# Lipids of wild-type mouse brown adipose tissue detected in positive ion mode [1-236 of 709]

Brown adipose tissue from young adult male C57BL/6J mice was extracted and analysed by reversed-phase LC-MS/MS in positive-ion mode. This mode detects neutral storage lipids such as triglycerides together with choline phospholipids. Brown adipocytes hold many small lipid droplets that fuel heat production.

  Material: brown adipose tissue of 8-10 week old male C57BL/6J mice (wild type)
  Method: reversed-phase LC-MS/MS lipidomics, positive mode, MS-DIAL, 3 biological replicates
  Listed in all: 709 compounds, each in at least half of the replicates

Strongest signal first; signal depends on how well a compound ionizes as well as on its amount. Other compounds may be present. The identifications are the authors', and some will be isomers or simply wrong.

rank	name
1	TG 18:1_18:1_18:2
2	TG 18:1_18:2_18:2
3	TG 16:0_18:1_18:2
4	TG 16:0_18:2_18:2
5	PC 18:0_18:2
6	PC 16:0_18:2
7	TG 18:0_18:1_18:2
8	TG 16:0_18:1_18:1
9	TG 18:2_18:2_18:2
10	TG 16:0_16:1_18:1
11	TG 16:0_16:1_18:2
12	TG 16:0_16:0_18:1
13	TG 18:0_18:1_18:1
14	TG 16:0_18:0_18:1
15	TG 16:1_18:2_18:2
16	TG 14:0_18:2_18:2
17	PC 18:1_18:2
18	TG 14:0_16:0_18:2
19	PC 16:0_18:1
20	TG 14:0_16:0_18:1
21	TG 18:1_20:1_18:2
22	PC 16:0_22:6
23	TG 18:1_18:1_20:1
24	TG 16:0_16:0_16:0
25	PC 18:2_18:2
26	TG 20:1_18:2_18:2
27	TG 16:0_16:0_18:0
28	PC 18:0_22:6
29	TG 14:0_16:1_18:2
30	TG 18:0_18:0_18:1
31	PE 18:0_22:6
32	TG 18:2_18:2_18:3
33	LPC 18:0
34	PC 16:0_16:0
35	LPC 16:0
36	TG 18:0_18:1_20:1
37	TG 16:0_18:2_22:6
38	PC 18:0_18:1
39	PC 18:0_20:4
40	TG 16:0_18:1_22:6
41	TG 16:0_18:0_18:0
42	PC 16:0_20:4
43	PE 18:0_20:4
44	LPC 18:2
45	PC 18:2_22:6
46	TG 17:0_18:1_18:2
47	DG 16:0_18:2
48	DG 18:1_18:2
49	PE 18:1_22:6
50	TG 12:0_16:0_18:2
51	TG 18:1_22:1_18:2
52	TG 16:0_18:1_19:1
53	TG 16:1_18:2_18:3
54	TG 16:0_17:0_18:2
55	TG 14:0_18:2_18:3
56	TG 16:0_16:0_22:6
57	TG 14:0_16:0_16:0
58	TG 18:1_18:2_22:6
59	PC O-38:7
60	TG 19:0_18:1_18:2
61	PE 18:0_18:2
62	PI 38:4
63	PE 16:0_22:6
64	TG 12:0_18:2_18:2
65	TG 18:1_18:1_22:1
66	DG 16:0_18:1
67	PE 18:1_18:2
68	PE 18:1_20:4
69	TG 14:0_16:0_16:1
70	TG 18:1_18:3_22:6
71	DG 18:2_18:2
72	TG 18:1_18:2_20:4
73	PE P-16:0/22:6
74	TG 17:1_18:1_18:2
75	TG 16:0_17:1_18:2
76	TG 22:1_18:2_18:2
77	TG 18:1_18:1_22:6
78	SM 18:1;O2/16:0
79	SM 18:1;O2/24:0
80	TG 16:0_18:2_22:5
81	TG 18:1_18:2_18:3
82	PC 16:0_16:1
83	TG 16:0_17:0_18:1
84	DG 18:0_18:1
85	PC 16:1_18:2
86	TG 16:0_18:0_22:6
87	TG 16:1_18:2_22:6
88	LPC 18:1
89	PC 16:0_22:5
90	DG 18:0_18:2
91	TG 16:0_19:0_18:1
92	TG 18:0_18:1_19:1
93	TG 18:1_19:1_18:2
94	PC 14:0_18:2
95	PC 18:0_20:3
96	TG 18:0_18:1_22:6
97	TG 10:0_16:0_18:2
98	SM 18:1;O2/24:1
99	PE 16:0_18:2
100	PC 18:2_20:4
101	PC 18:0_20:5
102	PS 18:0_22:6
103	TG 18:2_18:2_18:4
104	DG 18:1_18:1
105	TG 15:1_18:1_18:2
106	DG 16:0_16:0
107	PC 16:0_20:5
108	TG 16:0_18:1_20:1
109	PC 16:0_18:0
110	TG 17:1_18:2_18:2
111	TG 16:0_18:0_20:3
112	TG 18:1_24:1_18:2
113	PC 18:1_22:6
114	PE P-16:0/20:4
115	PC 14:0_16:0
116	PC O-34:3
117	TG 16:0_18:1_20:4
118	TG 10:0_16:0_18:1
119	TG 16:0_20:0_18:1
120	PE P-18:0/22:6
121	TG 16:1_18:2_20:5
122	PE 16:0_20:4
123	TG 15:0_16:0_18:2
124	TG 16:0_18:1_18:3
125	DG 16:0_18:0
126	TG 16:0_18:2_18:3
127	TG 18:0_18:1_22:1
128	PC 18:2_20:5
129	TG 16:0_18:0_18:2
130	PE 18:2_22:6
131	TG 20:0_18:1_18:2
132	PC 17:0_18:2
133	CL 36:4_36:4
134	TG 18:0_20:0_18:1
135	TG 15:0_16:0_18:1
136	TG 8:0_14:0_18:1
137	TG 14:0_17:2_18:2
138	TG 8:0_16:0_18:2
139	LPC 22:6
140	TG 8:0_16:1_18:2
141	TG 18:1_18:2_22:4
142	TG 16:0_18:0_16:1
143	TG 14:0_16:1_22:6
144	TG 15:0_16:1_18:2
145	SM 36:1;O2
146	PC 18:0_22:5
147	LPE 22:6
148	TG 18:1_18:2_16:4
149	PE P-18:1/22:6
150	DG 18:1_20:1
151	LPE 18:0
152	PC 34:1
153	PE 18:1_20:5
154	TG 15:1_18:1_18:3
155	SM 18:1;O2/23:0
156	TG 21:0_18:1_18:2
157	PC 38:6
158	PE 18:0_20:5
159	PC O-36:5
160	SM 18:1;O2/22:0
161	PC 38:3
162	TG 18:1_20:1_22:1
163	CL 36:3_36:4
164	DG 14:0_18:1
165	TG 16:0_18:2_24:5
166	PE 16:1_22:6
167	PC O-38:6
168	PE P-16:0/22:5
169	PC 36:4
170	DG 20:1_18:2
171	TG 18:0_22:1_18:2
172	TG 16:0_22:1_22:6
173	TG 15:1_18:2_18:3
174	TG 22:1_18:2_20:2
175	PE 18:2_18:2
176	PC 34:2
177	TG 12:0_16:0_20:4
178	PE P-18:0/20:4
179	PC 36:2
180	PC 18:1_20:2
181	TG 18:0_18:0_22:6
182	LPC 20:4
183	TG 16:0_17:0_18:0
184	TG 16:0_18:0_20:0
185	LPE 18:1
186	TG 18:1_19:1_22:6
187	TG 17:0_18:1_22:6
188	TG 16:0_19:0_18:2
189	TG 16:0_18:2_16:4
190	TG 18:1_18:2_19:2
191	PE 40:6
192	TG 12:0_16:2_18:2
193	HexCer 18:1;O2/24:0;O
194	PC 35:1
195	DG 16:1_18:2
196	DG 16:0_22:6
197	TG 15:0_16:0_18:0
198	PC 36:1
199	TG 8:0_16:0_18:1
200	PC 20:4_22:6
201	PC 39:6
202	PC 39:5
203	TG 18:1_18:2_24:5
204	TG 19:1_18:2_22:6
205	TG 14:0_16:0_18:0
206	TG 12:0_14:0_16:0
207	TG 19:1_20:1_18:2
208	Cer 18:1;O2/24:1
209	TG 18:1_18:2_20:2
210	PC 33:0
211	PE 16:0_18:1
212	PC 18:2_18:3
213	TG 16:1_18:2_16:3
214	TG 17:1_18:1_22:6
215	TG 18:2_18:3_22:6
216	PS 18:0_18:1
217	DG 16:0_22:1
218	PS 36:2
219	TG 15:0_18:2_20:5
220	TG 16:0_17:1_22:6
221	PC 32:0
222	DG 22:1_18:2
223	HexCer 18:1;O2/24:0
224	TG 18:0_19:0_18:2
225	PC 40:8
226	LPE 20:4
227	PC 19:0_18:2
228	PE P-16:0/18:2
229	PC 22:6_22:6
230	PG 16:0_18:1
231	TG 18:0_19:0_18:1
232	PC 38:2
233	PE 18:0_22:5
234	LPE 18:2
235	PI 36:2
236	PE 16:1_18:2

Triglycerides built from oleate, linoleate and palmitate dominate, as expected for a fat-storing tissue. PC 18:0_18:2 and PC 16:0_18:2 are the most prominent membrane phospholipids.